== Arabidopsis thaliana (thale cress) hypothetical protein (At1g19000) ==

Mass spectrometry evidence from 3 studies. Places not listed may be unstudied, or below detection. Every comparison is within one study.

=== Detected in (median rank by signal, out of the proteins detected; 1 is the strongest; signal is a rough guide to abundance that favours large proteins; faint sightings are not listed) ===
seedling [#3200 of 5800 (1 study)]
whole plant [#3100 of 4600 (1 study)]

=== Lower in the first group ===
nitrogen starvation vs control with nitrogen, in atg8 nine-gene mutant — Arabidopsis thaliana plants — 1.6-fold (n=4)